Title: Decitabine versus untreated human SKOV3-IP1 ovarian cancer cells: protein changes [1-313 of 1252]

Decitabine (5-aza-2'-deoxycytidine) is built into DNA and traps DNA methyltransferases, so DNA loses methylation as cells divide and silenced genes can switch back on. Among such genes are the cancer/testis antigens, normally expressed only in germ cells, including CT45, a protein linked to platinum sensitivity in ovarian cancer. SKOV3-IP1 ovarian cancer cells were exposed to 500 nM decitabine and compared with untreated cells.

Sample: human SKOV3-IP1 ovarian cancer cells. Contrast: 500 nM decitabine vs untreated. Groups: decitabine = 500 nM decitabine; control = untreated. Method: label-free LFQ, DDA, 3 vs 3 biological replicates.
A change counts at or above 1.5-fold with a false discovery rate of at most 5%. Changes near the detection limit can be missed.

Of 6242 proteins tested, 593 were higher and 659 lower in “decitabine” than in “control”.

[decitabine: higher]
  TKTL1 | 1900-fold, 3/3 agree
  GCNA | 670-fold, 3/3 agree
  IFIT3 | 320-fold, 3/3 agree
  MX1 | 200-fold, 3/3 agree
  EPPK1 | 80-fold, 3/3 agree
  CT45A1/CT45A3/CT45A7/… | 66-fold, 3/3 agree
  MAGEA4 | 59-fold, 3/3 agree
  ADIRF | 51-fold, 3/3 agree
  H1-1 | 42-fold, 3/3 agree
  TGFBI | 36-fold, 3/3 agree
  LAD1 | 36-fold, 3/3 agree
  HELZ2 | 31-fold, 3/3 agree
  IFIT1 | 26-fold, 3/3 agree
  PLCE1 | 25-fold, 3/3 agree
  FLNC | 24-fold, 3/3 agree
  CBX4 | 17-fold, 3/3 agree
  H1-0 | 17-fold, 3/3 agree
  DDX60 | 16-fold, 3/3 agree
  PHLDB2 | 14-fold, 3/3 agree
  ISYNA1 | 14-fold, 3/3 agree
  CRABP2 | 13-fold, 3/3 agree
  BCAS1 | 12-fold, 3/3 agree
  NIN | 11-fold, 3/3 agree
  FMNL1 | 9.9-fold, 3/3 agree
  ISG15 | 9-fold, 3/3 agree
  NCOA7 | 8.8-fold, 3/3 agree
  SERPINB5 | 8.4-fold, 3/3 agree
  ANO6 | 7.6-fold, 3/3 agree
  BAZ1A | 6.7-fold, 3/3 agree
  TYMP | 5.7-fold, 3/3 agree
  OAS2 | 5.6-fold, 3/3 agree
  PARP10 | 5.5-fold, 3/3 agree
  HMMR | 5.5-fold, 3/3 agree
  GSTM5 | 5.5-fold, 3/3 agree
  TNFAIP2 | 5.3-fold, 3/3 agree
  DIAPH3 | 5-fold, 3/3 agree
  ECM1 | 4.7-fold, 3/3 agree
  ANPEP | 4.7-fold, 3/3 agree
  IRF9 | 4.6-fold, 3/3 agree
  CT47A1 | 4.5-fold, 3/3 agree
  HMGN5 | 4.4-fold, 3/3 agree
  SPANXB1 | 4.3-fold, 3/3 agree
  H1-6 | 4.1-fold, 3/3 agree
  SHFL | 4.1-fold, 3/3 agree
  TUFT1 | 4-fold, 3/3 agree
  MYPN | 4-fold, 3/3 agree
  ENO3 | 3.9-fold, 3/3 agree
  CRYBG1 | 3.9-fold, 3/3 agree
  NNT | 3.8-fold, 3/3 agree
  SERPINE1 | 3.8-fold, 3/3 agree
  SLC20A1 | 3.7-fold, 3/3 agree
  BST2 | 3.7-fold, 3/3 agree
  CD99 | 3.6-fold, 3/3 agree
  NES | 3.6-fold, 3/3 agree
  SPTBN2 | 3.6-fold, 3/3 agree
  CLIC3 | 3.6-fold, 3/3 agree
  DDX60L | 3.6-fold, 3/3 agree
  C6orf132 | 3.5-fold, 3/3 agree
  ITPRIP | 3.5-fold, 3/3 agree
  PDLIM3 | 3.5-fold, 3/3 agree
  PNISR | 3.4-fold, 3/3 agree
  SH2D4A | 3.4-fold, 3/3 agree
  DTX3L | 3.4-fold, 3/3 agree
  TUBB2A | 3.4-fold, 3/3 agree
  MANBAL | 3.4-fold, 3/3 agree
  SMTN | 3.3-fold, 3/3 agree
  CCNB2 | 3.3-fold, 3/3 agree
  PLSCR1 | 3.3-fold, 3/3 agree
  CXADR | 3.2-fold, 3/3 agree
  TAF3 | 3.2-fold, 3/3 agree
  RPP25 | 3.1-fold, 3/3 agree
  ARID1A | 3.1-fold, 3/3 agree
  PARVB | 3-fold, 3/3 agree
  RERE | 3-fold, 2/2 agree
  MXRA7 | 3-fold, 3/3 agree
  POP4 | 2.9-fold, 2/2 agree
  CAPS | 2.9-fold, 3/3 agree
  SNCG | 2.9-fold, 3/3 agree

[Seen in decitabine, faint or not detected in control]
  CRIP1 | 3/3 replicates
  PNMA5 | 3/3 replicates
  CES1 | 3/3 replicates
  OAS1 | 3/3 replicates
  EBP | 3/3 replicates
  ACAA2 | 3/3 replicates
  S100P | 3/3 replicates
  PAGE2/PAGE2B | 3/3 replicates
  RBP1 | 3/3 replicates
  TUBA3E | 3/3 replicates
  SSX2 | 3/3 replicates
  EFHD1 | 3/3 replicates
  IFIT2 | 3/3 replicates
  EZHIP | 3/3 replicates
  IFIH1 | 3/3 replicates
  SLC12A3 | 3/3 replicates
  DAZL | 3/3 replicates
  PADI3 | 3/3 replicates
  FERMT3 | 3/3 replicates
  TPPP3 | 3/3 replicates
  CTAG1A | 3/3 replicates
  ATRIP | 3/3 replicates
  TEX11 | 3/3 replicates
  PDLIM4 | 3/3 replicates
  CA13 | 3/3 replicates
  CSMD2 | 3/3 replicates
  IGF2BP1 | 3/3 replicates
  CXorf49 | 3/3 replicates
  UQCRH/UQCRHL | 3/3 replicates
  TNS4 | 3/3 replicates
  REV3L | 3/3 replicates
  TNNC1 | 3/3 replicates
  UPK3B | 3/3 replicates
  CENPH | 3/3 replicates
  ESRP2 | 3/3 replicates
  MYD88 | 3/3 replicates
  IRF7 | 3/3 replicates
  ABI3 | 3/3 replicates
  RIOK3 | 3/3 replicates
  OASL | 3/3 replicates
  CMTM6 | 3/3 replicates
  IFI27 | 3/3 replicates
  PLAT | 3/3 replicates
  RAC2 | 3/3 replicates
  CD55 | 3/3 replicates
  HLA-F | 3/3 replicates
  MAEL | 3/3 replicates
  MIS18BP1 | 3/3 replicates
  PRAG1 | 3/3 replicates
  KCTD12 | 3/3 replicates
  ISCA2 | 3/3 replicates
  DCAF4L1 | 3/3 replicates
  SMG6 | 3/3 replicates
  SSX1 | 3/3 replicates
  HDGFL1 | 3/3 replicates
  ERICH1 | 3/3 replicates
  MYL4 | 3/3 replicates
  DDX43 | 3/3 replicates
  ATP13A2 | 3/3 replicates
  ARHGEF16 | 3/3 replicates
  CWC25 | 3/3 replicates
  MAGEA1 | 3/3 replicates
  VIL1 | 3/3 replicates
  MAP1A | 3/3 replicates
  EIF2AK3 | 3/3 replicates
  CDC37L1 | 3/3 replicates
  PPP2R2D | 3/3 replicates
  CEBPB | 3/3 replicates
  METTL9 | 3/3 replicates
  PIBF1 | 3/3 replicates
  RILPL1 | 3/3 replicates
  ADARB1 | 3/3 replicates
  MELTF | 3/3 replicates
  RMI1 | 3/3 replicates
  BUB1 | 3/3 replicates
  TAB3 | 3/3 replicates
  GINM1 | 3/3 replicates
  OXSM | 3/3 replicates
  CDK8 | 3/3 replicates

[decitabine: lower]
  CKS2 | 18-fold, 2/2 agree
  TMEM14C | 8.9-fold, 3/3 agree
  QTRT2 | 8.7-fold, 3/3 agree
  COMMD2 | 7.1-fold, 3/3 agree
  ELOVL5 | 6.9-fold, 3/3 agree
  AKR1C3 | 6.7-fold, 3/3 agree
  ALDH3A1 | 6.4-fold, 3/3 agree
  SURF4 | 5.8-fold, 3/3 agree
  APRT | 5.8-fold, 3/3 agree
  MPDU1 | 5.5-fold, 3/3 agree
  CGNL1 | 5.5-fold, 2/2 agree
  PCSK5 | 5.4-fold, 2/2 agree
  TPST2 | 5.4-fold, 3/3 agree
  PHLDA1 | 5.1-fold, 3/3 agree
  CERS2 | 5-fold, 3/3 agree
  AKR1C2 | 5-fold, 2/2 agree
  HPS6 | 5-fold, 3/3 agree
  MRPS24 | 5-fold, 2/2 agree
  TUBB8/TUBB8B | 4.9-fold, 3/3 agree
  S100A1 | 4.9-fold, 3/3 agree
  H2AC21 | 4.7-fold, 3/3 agree
  TUBA1A | 4.7-fold, 3/3 agree
  SUFU | 4.6-fold, 2/2 agree
  BCKDHB | 4.6-fold, 3/3 agree
  AKR1D1 | 4.5-fold, 3/3 agree
  SNRPD1 | 4.4-fold, 3/3 agree
  PNP | 4.4-fold, 3/3 agree
  IFT25 | 4.3-fold, 3/3 agree
  TRANK1 | 4.3-fold, 3/3 agree
  MTO1 | 4.3-fold, 3/3 agree
  SELENOO | 4.2-fold, 2/2 agree
  JMJD6 | 4.2-fold, 3/3 agree
  DPYD | 4.1-fold, 3/3 agree
  HACD3 | 4-fold, 3/3 agree
  NUDT16 | 4-fold, 3/3 agree
  SNRPG/SNRPGP15 | 4-fold, 3/3 agree
  LAMTOR3 | 4-fold, 2/2 agree
  INTS14 | 3.9-fold, 3/3 agree
  HAX1 | 3.8-fold, 3/3 agree
  SLC7A11 | 3.8-fold, 3/3 agree
  CTSC | 3.8-fold, 3/3 agree
  POC1A | 3.8-fold, 2/2 agree
  AKR1C1 | 3.7-fold, 3/3 agree
  SEPTIN3 | 3.6-fold, 3/3 agree
  SSR4 | 3.6-fold, 3/3 agree
  IGFBP3 | 3.6-fold, 3/3 agree
  PAX8 | 3.6-fold, 3/3 agree
  METTL21A | 3.6-fold, 3/3 agree
  ANAPC2 | 3.6-fold, 2/2 agree
  RAB3A | 3.5-fold, 3/3 agree
  CHST2 | 3.5-fold, 3/3 agree
  MECOM | 3.5-fold, 3/3 agree
  COQ8B | 3.5-fold, 2/2 agree
  CDH16 | 3.5-fold, 3/3 agree
  HDHD2 | 3.5-fold, 2/2 agree
  REEP3 | 3.4-fold, 2/2 agree
  GPAM | 3.4-fold, 3/3 agree
  POGLUT3 | 3.4-fold, 3/3 agree
  HECTD4 | 3.4-fold, 2/2 agree
  TMOD1 | 3.4-fold, 3/3 agree
  AP3M2 | 3.3-fold, 3/3 agree
  MT-ND1 | 3.3-fold, 3/3 agree
  DDT/DDTL | 3.2-fold, 3/3 agree
  MAZ | 3.2-fold, 3/3 agree
  DENND6A | 3.2-fold, 2/2 agree
  TWSG1 | 3.2-fold, 3/3 agree
  NTPCR | 3.1-fold, 3/3 agree
  FPGS | 3.1-fold, 3/3 agree
  PHC2 | 3.1-fold, 3/3 agree
  NUDT2 | 3.1-fold, 3/3 agree
  RPS24 | 3.1-fold, 3/3 agree
  DPH2 | 3.1-fold, 2/2 agree
  TFB1M | 3-fold, 3/3 agree
  MAP2K7 | 3-fold, 3/3 agree
  BACC1 | 3-fold, 3/3 agree
  MRPS35 | 3-fold, 3/3 agree
  TUBA1C | 3-fold, 3/3 agree
  SLC44A1 | 3-fold, 3/3 agree

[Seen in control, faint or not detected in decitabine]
  IQSEC1 | 3/3 replicates
  ABRACL | 3/3 replicates
  NMNAT1 | 3/3 replicates
  MRPL54 | 3/3 replicates
  RSRC1 | 3/3 replicates
  CYP1B1 | 3/3 replicates
  NRM | 3/3 replicates
  MED10 | 3/3 replicates
  DONSON | 3/3 replicates
  H3-3A | 3/3 replicates
  BCS1L | 3/3 replicates
  WDR7 | 3/3 replicates
  CCDC74A/CCDC74B | 3/3 replicates
  NOL3 | 3/3 replicates
  RTL8C/RTL8B | 3/3 replicates
  OVCA2 | 3/3 replicates
  UBE2A/UBE2B | 3/3 replicates
  CHKA | 3/3 replicates
  RAB24 | 3/3 replicates
  STRADA | 3/3 replicates
  ZNF701 | 3/3 replicates
  ALMS1 | 3/3 replicates
  SGK2 | 3/3 replicates
  SCRN3 | 3/3 replicates
  PRXL2B | 3/3 replicates
  POGLUT1 | 3/3 replicates
  FHIP2B | 3/3 replicates
  ATG101 | 3/3 replicates
  C2orf76 | 3/3 replicates
  GJA1 | 3/3 replicates
  IFT22 | 3/3 replicates
  SDHC | 3/3 replicates
  ACAD10 | 3/3 replicates
  PXMP2 | 3/3 replicates
  IFT20 | 3/3 replicates
  FAIM | 3/3 replicates
  RPP25L | 3/3 replicates
  P3H3 | 3/3 replicates
  PTRH1 | 3/3 replicates
  ATF2 | 3/3 replicates
  THAP11 | 3/3 replicates
  HOXB8 | 3/3 replicates
  NXT1 | 3/3 replicates
  CLMN | 3/3 replicates
  CERCAM | 3/3 replicates
  CIAO3 | 3/3 replicates
  TAF1C | 3/3 replicates
  PXDN | 3/3 replicates
  EDEM3 | 3/3 replicates
  RGS3 | 3/3 replicates
  MED13L | 3/3 replicates
  SIRT6 | 3/3 replicates
  ATM | 3/3 replicates
  ADGRG1 | 3/3 replicates
  FOXRED1 | 3/3 replicates
  URGCP | 3/3 replicates
  ENOSF1 | 3/3 replicates
  HFE | 3/3 replicates
  SLX4 | 3/3 replicates
  CENPM | 3/3 replicates
  PTPN9 | 3/3 replicates
  EPB41L4B | 3/3 replicates
  ITM2C | 3/3 replicates
  RAPGEF2 | 3/3 replicates
  TRIT1 | 3/3 replicates
  GPATCH1 | 3/3 replicates
  PRKD1 | 3/3 replicates
  CIBAR1 | 3/3 replicates
  RAD54L2 | 3/3 replicates
  GRK6 | 3/3 replicates
  APEX2 | 3/3 replicates
  ATG4C | 3/3 replicates
  ABHD5 | 3/3 replicates
  CEP192 | 3/3 replicates
  EDEM2 | 3/3 replicates
  PTPRM/PTPRT | 3/3 replicates
  UCKL1 | 3/3 replicates
  RAPGEF3 | 3/3 replicates

Several cancer/testis antigens rise or appear only after treatment, among them CT45, MAGEA4, PAGE2, SSX2 and GCNA, as expected from loss of promoter methylation. A strong interferon-stimulated signature (IFIT1, IFIT2, IFIT3, MX1, ISG15, OAS1, STAT2, DDX60) fits the known 'viral mimicry' response, in which hypomethylation re-activates endogenous retroelements. A slight overall fall in ribosomal and histone proteins and a large drop in CKS2 suggest slower proliferation.